Title: PPM1F (Protein phosphatase, Mg2+/Mn2+ dependent 1F) in Sus scrofa

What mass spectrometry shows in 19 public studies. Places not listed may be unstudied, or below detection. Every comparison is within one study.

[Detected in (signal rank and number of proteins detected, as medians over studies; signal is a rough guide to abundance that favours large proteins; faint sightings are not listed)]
lung  no. 540 of 2800 (2 studies, 300 to 780)
cerebral cortex  no. 900 of 4600 (1 study)
pituitary gland  no. 1400 of 6400 (1 study)
lung lower lobe  no. 1100 of 3200 (1 study)
caudate nucleus  no. 1400 of 5100 (1 study)
lung upper lobe  no. 1100 of 2900 (1 study)
right ventricle  no. 1500 of 5000 (1 study)
right atrium  no. 1500 of 5200 (1 study)
left ventricle  no. 1500 of 5000 (1 study)
left atrium  no. 1600 of 5200 (1 study)
lung  no. 1600 of 4200 (2 studies, 1200 to 2000)
pancreas  no. 2100 of 6500 (2 studies, 1700 to 2400)
endometrium  no. 2100 of 5100 (1 study)
kidney  no. 1700 of 3300 (1 study)
longissimus dorsi muscle  no. 2200 of 5100 (1 study)
heart left ventricle  no. 1900 of 3500 (1 study)
peripheral blood mononuclear cells  no. 1800 of 2800 (1 study)
airway leukocytes  no. 1700 of 2400 (1 study)
skeletal muscle  no. 1900 of 3000 (1 study)
liver  no. 2600 of 5600 (1 study)
jejunum  no. 2200 of 3500 (1 study)
pancreatic ductal organoids  no. 3800 of 8300 (1 study)

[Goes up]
longissimus dorsi muscle of small-body Lijiang pigs; 6 months vs 0 months old, small-body Lijiang pigs: 1.7x (n=3)